**Trm1 – tRNA (guanine(26)-N(2))-dimethyltransferase in Drosophila melanogaster**

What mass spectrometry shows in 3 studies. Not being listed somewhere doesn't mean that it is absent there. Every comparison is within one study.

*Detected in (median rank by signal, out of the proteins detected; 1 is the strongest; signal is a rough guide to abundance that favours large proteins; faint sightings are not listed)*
* preblastoderm embryo extract | #1300 of 2500 (1 study)
* S2R+ cells | #1700 of 4200 (1 study)
* prepupa | #4100 of 6900 (1 study)